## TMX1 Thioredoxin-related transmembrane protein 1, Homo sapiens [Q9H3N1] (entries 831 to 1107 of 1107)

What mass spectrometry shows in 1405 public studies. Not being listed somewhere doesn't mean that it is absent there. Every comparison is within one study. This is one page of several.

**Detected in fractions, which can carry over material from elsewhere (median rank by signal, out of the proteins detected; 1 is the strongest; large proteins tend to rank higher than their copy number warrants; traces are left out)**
glioblastoma cells, mitochondria-associated membranes	rank 340 of 7500 (1 study)
N/TERT keratinocytes, cell surface	rank 220 of 2800 (1 study)
16HBE14o- cells, microvesicles	rank 260 of 3800 (1 study)
K562 cells, mitochondria insoluble fraction	rank 220 of 2700 (1 study)
MDA-MB-231 cells, cell surface	rank 93 of 450 (1 study)
MCF7 cells, membrane and organelle fraction	rank 190 of 1800 (1 study)
HEK293 cells, mitochondria	rank 260 of 3100 (6 studies, 140 to 430)
umbilical vein endothelial cells, mitochondria (Homo sapiens with Acinetobacter baumannii)	rank 230 of 2600 (1 study)
IMR-5 cells, plasma membrane	rank 330 of 4500 (1 study)
NB-EBC1 cells, plasma membrane	rank 350 of 5000 (1 study)
K562 cells, mitochondria	rank 280 of 3100 (1 study)
HEK293T cells, mitochondria	rank 280 of 2800 (2 studies, 190 to 370)
SUM159PT cells, lipid droplets	rank 130 of 620 (1 study)
SH-SY5Y cells, extracellular neuromelanin-like granules	rank 240 of 1900 (1 study)
U2OS cells, mitochondria	rank 250 of 2100 (1 study)
PNT2 cells, membranes	rank 310 of 3000 (1 study)
ARPE-19 cells, late endosomes	rank 280 of 2400 (1 study)
U2OS cells, nucleus	rank 320 of 3100 (1 study)
lung, extracellular vesicles	rank 250 of 1800 (1 study)
fibroblasts, mitochondria-enriched membranes	rank 330 of 3100 (1 study)
U2OS cells, mitochondrial membranes	rank 370 of 3600 (1 study)
NCI-H358 cells in decellularized lung scaffold, extracellular matrix extract (Homo sapiens with Rattus norvegicus)	rank 340 of 3000 (1 study)
SK-N-BE(2)-C cells, plasma membrane	rank 440 of 4900 (1 study)
SK-N-AS cells, plasma membrane	rank 430 of 4400 (1 study)
blood plasma, extracellular vesicles	rank 350 of 2700 (2 studies, 260 to 440)
red blood cells, membranes	rank 230 of 1100 (1 study)
neuroblastoma xenograft, plasma membrane	rank 470 of 4300 (1 study)
rhabdomyosarcoma cells, membranes	rank 480 of 4500 (1 study)
HAP1 cells, mitochondria	rank 390 of 2700 (1 study)
HEK293T cells, lysosomes	rank 390 of 2700 (1 study)
Caco-2 cells, membranes	rank 380 of 2600 (1 study)
retinal pigment epithelium, mitochondria-enriched fraction	rank 490 of 4100 (1 study)
HT-1197 cells, amyloid fraction	rank 290 of 1500 (1 study)
NCCIT cells, membranes	rank 450 of 3400 (1 study)
vascular smooth muscle cells, extracellular vesicles	rank 490 of 3900 (1 study)
DOK cells, migrasomes	rank 380 of 2300 (1 study)
trophectoderm stem cells, cell surface	rank 260 of 1000 (1 study)
MRC-5 cells, membranes	rank 420 of 2800 (1 study)
HEK293 cells, soluble fraction	rank 540 of 4300 (1 study)
SH-SY5Y cells, plasma membrane	rank 560 of 4600 (1 study)
MDA-MB-231 cells, mitochondria	rank 380 of 2100 (1 study)
fetal cortex cerebroids, insoluble extracellular matrix fraction	rank 420 of 2500 (1 study)
foreskin fibroblasts, cytoplasm	rank 650 of 5900 (1 study)
K562 cells, mitochondria soluble fraction	rank 400 of 2200 (1 study)
ascites, extracellular vesicles	rank 460 of 2900 (1 study)
BEAS-2B cells, cytoplasm	rank 530 of 3800 (1 study)
NGP cells, plasma membrane	rank 640 of 5500 (1 study)
Kelly cells, plasma membrane	rank 500 of 3400 (1 study)
pancreatic cancer cell lines, cell surface	rank 520 of 3600 (1 study)
engineered vascular tissue, soluble extract	rank 800 of 8100 (1 study)
16HBE14o- cells, microvesicles (Homo sapiens with Mycobacteroides abscessus)	rank 600 of 4500 (1 study)
kidney organoids, cellular fraction	rank 570 of 4100 (1 study)
MCF7 cells, nucleus	rank 280 of 980 (1 study)
MCF-7 cells, extracellular vesicles	rank 420 of 2100 (1 study)
myoblasts, membranes	rank 500 of 3000 (1 study)
ARPE-19 cells, early endosomes	rank 470 of 2600 (1 study)
HUVEC, extracellular matrix deposit	rank 380 of 1700 (1 study)
T47D cells, mitochondria	rank 420 of 2100 (1 study)
retina, RIPA buffer extract	rank 630 of 4600 (1 study)
HCT116 cells, mitochondria	rank 500 of 2700 (1 study)
KG-1a cells, SMA-resistant membranes	rank 490 of 2700 (1 study)
HCT116 cells, membranes	rank 550 of 3100 (2 studies, 300 to 800)
pancreatic cancer cell lines, culture medium	rank 420 of 1800 (1 study)
HL-60 cells, SMA-resistant membranes	rank 370 of 1400 (1 study)
fibroblasts, mitochondria	rank 490 of 2300 (1 study)
glomerulus, cellular fraction	rank 490 of 2300 (1 study)
kidney tubulointerstitium, cellular fraction	rank 470 of 2000 (1 study)
HEK293F cells, cytoplasm	rank 830 of 5700 (1 study)
HEK293 cells, nucleoplasm	rank 700 of 3700 (2 studies, 450 to 950)
K562 cells, lysosomes	rank 720 of 3700 (1 study)
HCT116 cells, nucleus	rank 760 of 4100 (2 studies, 750 to 770)
SU-DHL-5 cells, chromatin	rank 710 of 3400 (1 study)
SH-SY5Y cells, cell surface	rank 590 of 2300 (1 study)
MOLM-13 cells, mitochondria	rank 580 of 2100 (1 study)
virions (Zaire ebolavirus with Homo sapiens)	rank 720 of 3300 (1 study)
MIA PaCa-2 cells, membranes	rank 600 of 2300 (1 study)
adipocytes, mitochondria	rank 570 of 2000 (1 study)
myeloma plasma cells, cell surface	rank 580 of 2000 (1 study)
liver, microsomes	rank 800 of 3800 (1 study)
apoptotic bodies, extracellular vesicles	rank 610 of 2200 (1 study)
BV-173 cells, cell surface	rank 670 of 2500 (1 study)
lung, soluble fraction	rank 650 of 2300 (1 study)
L363 cells, cell surface	rank 770 of 3000 (1 study)
metastatic melanoma tissue, extracellular vesicles	rank 1100 of 6000 (1 study)
HEK293T cells, extracellular vesicles	rank 960 of 4200 (1 study)
NBL-S cells, plasma membrane	rank 1000 of 4800 (1 study)
iPSC-derived cortical neurons, insoluble fraction	rank 850 of 3200 (1 study)
EBV B lymphoblastoid cells, cell surface	rank 790 of 2700 (1 study)
AMO-1 cells, cell surface	rank 890 of 3300 (2 studies, 830 to 940)
K562 cells, NP-40-soluble fraction	rank 1100 of 5400 (1 study)
IMR-90 cells, insoluble fraction	rank 1400 of 7300 (1 study)
Huh7 cells, cytoplasm	rank 1200 of 5700 (1 study)
cerebral cortex, microvessels	rank 1200 of 6100 (1 study)
PC-3 cells, extracellular vesicles	rank 970 of 3600 (1 study)
spinal cord, synaptoneurosomes	rank 1300 of 5500 (1 study)
RPMI 8226 cells, cell surface	rank 1000 of 3400 (1 study)
IMR-90 cells, soluble fraction	rank 1400 of 7100 (1 study)
MDA-MB-231 cells, cytosol	rank 1100 of 4200 (1 study)
retina, lysis buffer extract	rank 1200 of 4400 (1 study)
fibroblasts, organelles	rank 1500 of 6700 (1 study)
hippocampus, RIPA buffer extract	rank 1200 of 4200 (1 study)
fibroblasts, organelles (Homo sapiens with Murine respirovirus)	rank 1600 of 6700 (1 study)
LAPC-4 cells, extracellular vesicles	rank 1500 of 5600 (1 study)
iPSC-derived cardiac fibroblast matrix, decellularized extracellular matrix	rank 1600 of 5700 (1 study)
fibroblasts, nucleus (Homo sapiens with Murine respirovirus)	rank 1700 of 6600 (1 study)
fibroblasts, nucleus	rank 1800 of 6600 (1 study)

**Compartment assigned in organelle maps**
endoplasmic reticulum	U2OS cells, Flp-In 293 cells, MRC-5 cells, fibroblasts, HFFF2 cells, liver, HEK293 cells, SGBS adipocytes, THP-1 cells, iNeurons, CFBE41o- cells, A549 cells

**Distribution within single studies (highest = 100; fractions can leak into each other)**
ABC-1 cells 100, RERF-LC-KJ cells 40, PC-3 cells 11
hCMEC/D3 cells crude membranes 100, hCMEC/D3 cells plasma membrane 65, HBMEC/ciB cells crude membranes 59, HBMEC/ciB cells plasma membrane 42
RKO cells 100, induced pluripotent stem cells 77, HT-29 cells 35
BV-173 cells cell surface 100, SUP-B15 cells cell surface 65, RS4;11 cells cell surface 58, TOM-1 cells cell surface 56, down to KOPN-8 cells cell surface 8
HL-60 cells 100, KG-1a cells 82, MM6 cells 77, Mono-Mac-6 cells 71, down to SKM-1 cells 23
RPMI-7951 cells 100, SH-4 cells 87, SK-MEL-3 cells 82, SK-MEL-1 cells 61, down to A375 cells 37
SU.86.86 cells 100, KYSE-270 cells 89, TT cells 70, COR-L24 cells 39
U2OS cells 100, HCT116 cells 64, HEK293T cells 63, RPE1 cells 54
MCF7 cells 100, NCI-H2030 cells 86, SK-MEL-2 cells 76, LPS141 cells 70, down to K562 cells 41
PH5CH-LTm cells 100, PH5CM-LTb1 cells 92, HuH-1 cells 83, SNU-387 cells 83, down to Hep3B cells 49
JHOC-5 cells 100, IGROV1 cells 89, A2780 cells 79, NIH:OVCAR-3 cells 74, down to OVSAHO cells 36
NOMO-1 cells 100, MOLM-16 cells 84, K562 cells 41
fractions of HEK293T cells: REEP5-positive ER membrane vesicles 100, microsomes 10, whole 3
fractions of HEK293T cells: SEC61b-positive ER membrane vesicles 100, microsomes 15, whole 6
fractions of MDA-MB-231 cells: motile vesicles 100, blebbisomes 56, large extracellular vesicles 41, small extracellular vesicles 7

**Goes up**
actinomycin D + nutlin-3a vs untreated, in human A549 lung carcinoma cells (lysate): 1.8× (n=3)
Crohn's disease affected area vs control, in ascending colon biopsies from pediatric patients: 2× (n=32)
ulcerative colitis affected area vs control, in ascending colon biopsies from pediatric patients: 2.1× (n=30)
osteogenic induction for 14 days vs growth medium (day 0), mock control cells, in human ASC/TERT1 adipose-derived mesenchymal stem cells carrying an empty vector: 2.7× (n=3)
24 h after induction vs uninduced, both DMSO vehicle, in chromatin fraction of human BLaER1 cells: 2.2× (n=3)
ARDS vs healthy control, in sorted CD14++CD16- classical blood monocytes of adults: 2× (n=4)
adipogenic differentiation (14 days) vs undifferentiated, in human bone marrow-derived mesenchymal stromal cells expanded in culture: 2.1× (n=5)
Torin plus ATR inhibitor vs Torin alone, in cultured human cells (FamC set): 1.4× (n=4)
Torin plus CK2 inhibitor vs Torin alone, in cultured human cells (FamB set): 1.3× (n=4)
STM METTL3 inhibitor vs DMSO, in cultured human cells: 1.3× (n=4)
cerebral amyloid angiopathy vs non-demented controls (Braak 0-3), in frontal cortex tissue homogenates from human donors: 1.5× (n=5)
HSV-1 infection 72 h vs 0 h, in human gingival fibroblasts cultured in vitro: 1.5× (n=3)
MLN4924 vs DMSO in complete medium, in human HEK293T cells: 1.7× (n=4)
MG132 vs DMSO in cysteine-free medium, in human HEK293T cells: 1.9× (n=4)
MLN4924 vs DMSO in cysteine-free medium, in human HEK293T cells: 1.6× (n=4)
HCMV infection (72 h) vs mock, in wild-type cells, in human HFF-1 foreskin fibroblasts: 1.9× (n=4)
HCMV infection (48 h) vs mock, in ZAP knockout cells, in human HFF-1 foreskin fibroblasts: 1.5× (n=4)
HCMV infection (72 h) vs mock, in ZAP knockout cells, in human HFF-1 foreskin fibroblasts: 1.6× (n=4)
MERS-CoV infection (24 h) vs mock, in human Huh7 hepatoma cells: 1.3× (n=3)
day 2 vs day 0 of neuronal differentiation, in H9 human embryonic stem cells differentiating into induced neurons by NGN2 induction: 1.4× (n=2)
FAM134A/B/C triple knockout vs wild type, in day-12 induced neurons derived from human H9 embryonic stem cells: 1.4× (n=3)
FAM134A/B/C and TEX264 quadruple knockout vs wild type, in day-12 induced neurons derived from human H9 embryonic stem cells: 1.3× (n=3)
FAM134A/B/C, TEX264 and CCPG1 quintuple knockout vs wild type, in day-12 induced neurons derived from human H9 embryonic stem cells: 1.9× (n=3); this study has 2 more such comparisons
ATG12 knockout vs wild type, in human H9 embryonic stem cell-derived induced neurons at day 20 of differentiation: 1.5× (n=4)
day 14 of neuronal induction vs undifferentiated iPSCs, in human iPSC-derived cells carrying doxycycline-inducible NGN2, cultured feeder-free: 1.7× (n=3)
JC polyomavirus infection (day 14) vs mock infection, in small extracellular vesicles from the supernatant of human iPSC-derived astrocytes: 1.5× (n=4)
JC polyomavirus infection (day 21) vs mock infection, in small extracellular vesicles from the supernatant of human iPSC-derived astrocytes: 2× (n=4)
JC polyomavirus infection (day 28) vs mock infection, in small extracellular vesicles from the supernatant of human iPSC-derived astrocytes: 1.9× (n=4)
TNFα and IL-1β stimulation (14 days) vs unstimulated, in small extracellular vesicles from the supernatant of human iPSC-derived astrocytes: 2× (n=5)
day 7 of neuronal differentiation vs undifferentiated iPSCs, in human KOLF2.1J iPSCs differentiated into neurons in culture: 1.7× (n=5)
day 3 vs day 0 of doxycycline-induced NGN3 differentiation, in human NGN3-inducible iPSC-derived neurons (NGN3m line) differentiated in culture: 1.7× (n=3)
day 5 vs day 0 of doxycycline-induced NGN3 differentiation, in human NGN3-inducible iPSC-derived neurons (NGN3m line) differentiated in culture: 1.8× (n=3)
day 4 of differentiation vs day 0 iPSCs, in human Ff-I01 iPSCs differentiated into hepatocyte-like cells in 2D culture: 1.7× (n=2)
day 7 of differentiation vs day 0 iPSCs, in human Ff-I01 iPSCs differentiated into hepatocyte-like cells in 2D culture: 1.7× (n=3)
day 9 of differentiation vs day 0 iPSCs, in human Ff-I01 iPSCs differentiated into hepatocyte-like cells in 2D culture: 1.4× (n=3)
day 11 of differentiation vs day 0 iPSCs, in human Ff-I01 iPSCs differentiated into hepatocyte-like cells in 2D culture: 1.4× (n=3); this study has 3 more such comparisons
CTL019 CAR-T cells (3 days) vs no CAR-T cells, non-targeting control, in human JeKo-1 mantle cell lymphoma cells with CRISPR activation: 1.5× (n=3)
ATP6V1E1 knockdown vs non-targeting control, in lysosomes isolated by Lyso-IP from human K562 CRISPRi cells (total lysosomal extract): 1.4× (n=3)
hepatocellular carcinoma tumor vs adjacent non-tumorous liver, in immune cell-depleted cell pellets (tumor, hepatocyte and stromal cells) from liver tissue of patients with hepatocellular carcinoma: 1.5× (n=29)
compound T (48 h) vs DMSO, in human LNCaP cells: 1.5× (n=3)
PRLX-93936 (500 nM, 10 h) vs DMSO, in human PANC-1 pancreatic cancer cells: 1.5× (n=3)
day 59 duct-like organoids vs day 13 pancreatic progenitors, in pancreatic cells differentiated in vitro from human embryonic stem cell line HUES8: 1.5× (n=3)
PC3 prostate cancer cells vs benign RWPE-1 cells, both in MEM, in human PC3 prostate cancer cells vs human RWPE-1 benign prostate epithelial cells: 2.4× (n=3)
palbociclib alone (enlarged) vs palbociclib plus Torin1 for 6 days, in human RPE1 cells arrested in G1 with palbociclib: 1.4× (n=3)
retinoic acid in 10% FBS for 6 days vs undifferentiated, in human SH-SY5Y neuroblastoma cells: 2.5× (n=3)
FB23-2 (8 µM, 24 h) vs DMSO, in patient-derived SU-DIPGXIII diffuse midline glioma cells: 2× (n=3)
SW620 vs SW480 cells, in human SW620 colorectal adenocarcinoma cells vs human SW480 colorectal adenocarcinoma cells: 1.4× (n=3)
chronic vs acute stimulation at day 8, in in vitro stimulated primary human T cells: 1.7× (n=3)
semantic dementia vs non-demented controls, in laser-microdissected grey matter of temporal cortex from human post-mortem brain: 1.6× (n=22)
ERAP1 inhibitor compound 3 (10 µM, 6 days) vs DMSO control, in human THP-1 leukemia cells: 1.5× (n=3)
DON vs untreated, in human U937 promonocytic cells: 1.6× (n=3)
DON plus prostratin vs untreated, in human U937 promonocytic cells: 1.5× (n=3)
reconditioning with whole blood vs decellularized, in tissue-engineered human veins: 1.3× (n=15)

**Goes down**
7 days storage vs immediate processing, citrate tube, in large extracellular vesicles isolated from blood plasma of healthy adults: 2.7× (n=3)
day 43 vs day 0 of differentiation, in human cerebral organoids derived from stem cells: 1.6× (n=4)
day 70 vs day 0 of differentiation, in human cerebral organoids derived from stem cells: 2.1× (n=4)
day 120 vs day 0 of differentiation, in human cerebral organoids derived from stem cells: 2.1× (n=4)
cortical organoids (IDMA medium) vs undifferentiated iPSCs, in 10-week cortical organoids differentiated from human induced pluripotent stem cells vs human induced pluripotent stem cells (UCLiOO017-A-1 line): 1.7× (n=3)
Torin vs DMSO, in cultured human cells (FamC set): 1.4× (n=4)
embryoid body differentiation vs undifferentiated stem cells, in embryoid bodies differentiated from human HS980 embryonic stem cells vs human HS980 embryonic stem cells: 1.6× (n=3)
GTPBP8 knockout vs wild type, in mitochondria isolated from human HEK293 cells: 1.8× (n=3)
induced hepatocytes vs iPSCs, both control, in induced hepatocytes differentiated from human iPSCs in culture vs human induced pluripotent stem cells: 1.7× (n=5)
day 15 vs day 9 of differentiation, in human iPSC-derived NGN2-induced glial-free excitatory neurons (igNeurons) differentiated from iPSCs: 2.1× (n=3)
day 40 neurons vs undifferentiated iPSCs, in human iPSC-derived NGN2-induced glial-free excitatory neurons (igNeurons) differentiated from iPSCs: 6× (n=3)
FAM134C-GFP rescue vs double knockout without rescue, in human H9 embryonic stem cell-derived induced neurons at day 12 of differentiation: 1.3× (n=3)
iPSC-derived endothelial cells (day 21) vs undifferentiated iPSCs, in human iPSC-derived endothelial cells vs human induced pluripotent stem cells: 2× (n=3)
day 17 of differentiation vs day 0, in human induced pluripotent stem cells differentiated into keratinocytes in culture: 1.7× (n=5)
RNF19B activation vs non-targeting control, both after CTL019 CAR-T cells, in human JeKo-1 mantle cell lymphoma cells with CRISPR activation: 1.6× (n=3)
day 34 vs day 22 of differentiation, in kidney organoids differentiated from human induced pluripotent stem cells: 2× (n=3)
CL1-5 cell line vs CL1-0 cell line, in membrane proteins from human lung adenocarcinoma cell lines: 1.7× (n=3)
NEDD4 siRNA knockdown vs control siRNA, in human MDA-MB-231 breast cancer cells: 1.4× (n=3)
M2c (M-CSF, then IL-10) vs M1 (GM-CSF, then LPS and IFN-γ), in primary human monocyte-derived macrophages differentiated in vitro from blood CD14+ monocytes: 2× (n=4)
neural progenitor cells vs pluripotent stem cells, in neural progenitor cells differentiated from human induced pluripotent stem cells vs human induced pluripotent stem cells: 2.4× (n=6)
8 days vs 0 min of differentiation, in human pluripotent stem cells differentiating into cerebral organoids: 1.4× (n=4)

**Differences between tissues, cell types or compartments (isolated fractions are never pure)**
density fraction 7 (mitochondria-enriched EVs) vs fraction 4 (endo-lysosomal-enriched EVs), in extracellular vesicles isolated by density gradient from postmortem brain tissue of individuals with Alzheimer's disease: 2.2× higher (n=8)
membrane/organelle fraction vs cytosol, resting cells, in Homo sapiens CD4+ T cells: 3.8× higher (n=3)
isolated cerebral vessels vs bulk cortical tissue, in cortical brain tissue of healthy adult humans: 15× higher (n=4)
nucleus vs cytoplasm in mock-infected cells, in Homo sapiens cultured cells: 8.3× lower (n=4)
foreskin fibroblasts vs H9 embryonic stem cells, in Homo sapiens: 1.5× lower (n=3)
foreskin fibroblasts vs HS980 embryonic stem cells, in Homo sapiens: 1.5× lower (n=3)
nuclear vs cytoplasmic fraction, mock-infected, in Homo sapiens foreskin fibroblasts: 6.5× lower (n=3)
HBMEC/ciB vs hCMEC/D3 plasma membrane, in Homo sapiens plasma membrane: 1.5× lower (n=3)
plasma membrane vs crude membrane in hCMEC/D3 cells, in Homo sapiens hCMEC/D3 cells: 1.6× lower (n=3)
nuclear fraction vs cytoplasmic fraction, in Homo sapiens HEK293F cells: 3.4× lower (n=4)
microsomes vs cell lysate, in human HEK293T cells expressing cleavable epitope-tagged REEP5: 3.2× higher (n=3)
microsomes vs cell lysate, in human HEK293T cells expressing cleavable epitope-tagged SEC61b: 2.2× higher (n=3)
HT-29 cells vs iPSCs, in Homo sapiens: 2× lower (n=3)
HUVECs vs iPSCs, in Homo sapiens: 2× lower (n=3)
KURAMOCHI vs NIHOVCAR3 cells, in Homo sapiens: 1.7× lower (n=6)
KURAMOCHI vs CAOV3 cells, in Homo sapiens: 1.5× lower (n=6)
MCF-7 vs HEK293 cells, in Homo sapiens: 3.1× higher (n=3)
MoVes vs small EVs, in extracellular vesicles from human MDA-MB-231 breast cancer cells: 15× higher (n=3)
monocytes vs CD8+ T cells, in Homo sapiens: 1.8× higher (n=4)
nucleus vs cytosol, in human neural stem cells: 1.5× higher (n=4)
hSYN1::dTomato+ neurons vs SOX2::EGFP+ progenitors at day 40, in Homo sapiens: 1.8× lower (n=3)
hSYN1::dTomato+ neurons vs SOX2::EGFP+ progenitors at day 60, in Homo sapiens: 1.4× lower (n=3)
hSYN1::dTomato+ neurons vs SOX2::EGFP+ progenitors at day 90, in Homo sapiens: 1.4× lower (n=3)
hSYN1::dTomato+ neurons vs SOX2::EGFP+ progenitors at day 120, in Homo sapiens: 1.4× lower (n=3)
islets vs exocrine tissue, non-pregnant, in Homo sapiens: 1.6× higher (n=6)
stroma vs tumor epithelium, in Homo sapiens: 2.5× lower (n=15)
PC3 vs 22RV1 cells, both vehicle controls in full medium, in Homo sapiens: 4.2× higher (n=2)
RKO cells vs iPSCs, in Homo sapiens: 1.3× higher (n=3)
SCC-25 cells vs HSC-6 cells, in Homo sapiens: 1.8× higher (n=3)

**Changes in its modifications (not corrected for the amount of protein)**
K130 acetylation (Q9H3N1): HDAC3 knockout with catalytically inactive HDAC3 vs wild type, in human HAP1 cells: 1.4× lower (n=3)
K223 ubiquitination (GlyGly-Lys) (Q9H3N1): SARS-CoV-2 infection (24 h) vs mock, in human A549-ACE2 cells: 3.5× higher (n=4)
K233 ubiquitination (GlyGly-Lys) (Q9H3N1): SARS-CoV-2 infection (24 h) vs mock, in human A549-ACE2 cells: 2× higher (n=4)
S226 phosphorylation (Q9H3N1): 30 min anti-IgM stimulation vs unstimulated, both with DMSO solvent, in human BL-2 Burkitt lymphoma cells: 1.8× higher (n=2)
S226 phosphorylation (Q9H3N1): 10% serum (10 min) vs untreated, in human BT-474 cells: 2.1× higher (n=4)
S226 phosphorylation (Q9H3N1): 10% serum (10 min) vs untreated, in human cardiac myocytes (HCM) in culture: 4.1× higher (n=4)
S226 phosphorylation (Q9H3N1): 10% serum (10 min) vs untreated, in human DLD-1 cells: 3.2× higher (n=4)
S226 phosphorylation (Q9H3N1): 10% serum (10 min) vs untreated, in human HaCaT cells: 13× higher (n=4)
S226 phosphorylation (Q9H3N1): Salmonella infection for 2 h vs 30 min, in human HCT116 cells: 1.6× lower (n=3)
S226 phosphorylation (Q9H3N1): 10% serum (10 min) vs untreated, in human MIA PaCa-2 cells: 4.4× higher (n=4)
S226 phosphorylation (Q9H3N1): 10% serum (10 min) vs untreated, in human ML-1 cells: 3.9× higher (n=4)
S226 phosphorylation (Q9H3N1): vvDD-IL2 vaccinia virus infection vs mock, in human PANC-1 pancreatic carcinoma cells: 1.6× higher (n=4)
S226 phosphorylation (Q9H3N1): SCF (8 min) vs untreated, in human skin-derived mast cells cultured from skin: 2.9× higher (n=3)
S226 phosphorylation (Q9H3N1): SCF (30 min) vs untreated, in human skin-derived mast cells cultured from skin: 2.8× higher (n=3)
S226 phosphorylation (Q9H3N1): SCF (8 min) vs untreated, in human skin-derived mast cells cultured from foreskin tissue: 2.9× higher (n=3)
S226 phosphorylation (Q9H3N1): SCF (30 min) vs untreated, in human skin-derived mast cells cultured from foreskin tissue: 2.8× higher (n=3)
S228 phosphorylation (Q9H3N1): 30 min anti-IgM stimulation vs unstimulated, both with DMSO solvent, in human BL-2 Burkitt lymphoma cells: 1.4× lower (n=2)
S247 phosphorylation (Q9H3N1): CRP-XL (10 µg/ml, 5 min) vs resting, in washed blood platelets from healthy adult volunteers: 1.3× lower (n=5)
S247 phosphorylation (Q9H3N1): long-term oestrogen deprivation (LTED) vs estradiol-supplemented wild type, in human MCF7 breast cancer cells: 3.1× higher (n=3)
S247 phosphorylation (Q9H3N1): okadaic acid vs untreated, in human retinal pigment epithelial cells: 1.5× lower (n=3)
S247 phosphorylation (Q9H3N1): 2 µM rosiglitazone vs solvent control, in differentiated human SGBS adipocytes at day 12: 1.7× lower (n=4)
S247 phosphorylation (Q9H3N1): LB-100 (4 µM, 12 h) vs untreated, in human SW-480 colorectal adenocarcinoma cells: 1.7× lower (n=4)
S247 phosphorylation (Q9H3N1): longdaysin (10 µM, 48 h) vs DMSO, in human U2OS cells: 1.6× lower (n=3)
S253 phosphorylation (Q9H3N1): vvDD-IL2 vaccinia virus infection vs mock, in human PANC-1 pancreatic carcinoma cells: 1.3× higher (n=4)
S270 phosphorylation (Q9H3N1): RICTOR shRNA vs scrambled shRNA, both not irradiated, in human ACHN kidney cancer cells with RICTOR shRNA vs human ACHN kidney cancer cells with scrambled shRNA: 2.1× lower (n=4)
S270 phosphorylation (Q9H3N1): 24 h after ionizing irradiation vs not irradiated, scrambled shRNA, in human ACHN kidney cancer cells with scrambled shRNA: 2.7× lower (n=4)
S270 phosphorylation (Q9H3N1): 30 min anti-IgM stimulation vs unstimulated, both with DMSO solvent, in human BL-2 Burkitt lymphoma cells: 1.4× higher (n=2)
S270 phosphorylation (Q9H3N1): 10% serum (10 min) vs untreated, in human cardiac myocytes (HCM) in culture: 1.6× higher (n=4)
S270 phosphorylation (Q9H3N1): VEGFA (5 min) vs untreated, in human coronary artery endothelial cells in culture: 6.5× higher (n=4)
S270 phosphorylation (Q9H3N1): VEGFA (15 min) vs untreated, in human coronary artery endothelial cells in culture: 19× higher (n=4)
S270 phosphorylation (Q9H3N1): VEGFA (25 ng/ml, 15 min) vs untreated, in human coronary artery endothelial cells in culture: 7.9× higher (n=4)
S270 phosphorylation (Q9H3N1): 10% serum (10 min) vs untreated, in human DLD-1 cells: 2.3× higher (n=4)
S270 phosphorylation (Q9H3N1): 10% serum (10 min) vs untreated, in human HaCaT cells: 2× higher (n=4)
S270 phosphorylation (Q9H3N1): Salmonella infection for 2 h vs 30 min, in human HCT116 cells: 1.9× lower (n=3)
S270 phosphorylation (Q9H3N1): activation for 15 min vs unstimulated, in human Jurkat T cells: 1.8× higher (n=3)
S270 phosphorylation (Q9H3N1): activation for 18 h vs unstimulated, in human Jurkat T cells: 1.6× higher (n=3)
S270 phosphorylation (Q9H3N1): FGF4 (1 h) vs untreated, in human MCF-7 breast cancer cells: 2.3× higher (n=3)
S270 phosphorylation (Q9H3N1): 10% serum (10 min) vs untreated, in human MIA PaCa-2 cells: 1.7× higher (n=4)
S270 phosphorylation (Q9H3N1): 10% serum (10 min) vs untreated, in human ML-1 cells: 2.6× higher (n=4)
S270 phosphorylation (Q9H3N1): GLP-1 (100 nM) vs buffer with 10 mM glucose, in human pancreatic islets from an organ donor: 2.2× higher (n=4)
S270 phosphorylation (Q9H3N1): USP7 inhibitor (4 h) vs untreated, in human retinal pigment epithelial cells: 1.3× higher (n=2)
S270 phosphorylation (Q9H3N1): DYRK1A(WT)-SFB overexpression vs parental, in human RPE-1 retinal pigment epithelial cells: 1.4× lower (n=4)
S270 phosphorylation (Q9H3N1): kinase-dead DYRK1A(K188R)-SFB vs wild-type DYRK1A-SFB overexpression, in human RPE-1 retinal pigment epithelial cells: 1.6× higher (n=4)
S270 phosphorylation (Q9H3N1): 2 µM rosiglitazone vs solvent control, in differentiated human SGBS adipocytes at day 12: 4.6× higher (n=4)
S270 phosphorylation (Q9H3N1): differentiated adipocytes (solvent) vs preadipocytes, in differentiated human SGBS adipocytes at day 12 vs human SGBS preadipocytes: 21× lower (n=4)
S270 phosphorylation (Q9H3N1): SCF (8 min) vs untreated, in human skin-derived mast cells cultured from skin: 2× higher (n=3)
S270 phosphorylation (Q9H3N1): SCF (30 min) vs untreated, in human skin-derived mast cells cultured from skin: 2.6× higher (n=3)
S270 phosphorylation (Q9H3N1): SCF (8 min) vs untreated, in human skin-derived mast cells cultured from foreskin tissue: 2× higher (n=3)
S270 phosphorylation (Q9H3N1): SCF (30 min) vs untreated, in human skin-derived mast cells cultured from foreskin tissue: 2.6× higher (n=3)
S270 phosphorylation (Q9H3N1): LB-100 (4 µM, 12 h) vs untreated, in human SW-480 colorectal adenocarcinoma cells: 1.7× higher (n=4)
S274 phosphorylation (Q9H3N1): 30 min anti-IgM stimulation vs unstimulated, both with DMSO solvent, in human BL-2 Burkitt lymphoma cells: 2× higher (n=2)
S280 phosphorylation (Q9H3N1): cisplatin for 24 h vs untreated, V5 control cells, in human OVCAR5 ovarian cancer cells: quantified only in V5 cisplatin 24h (n=4)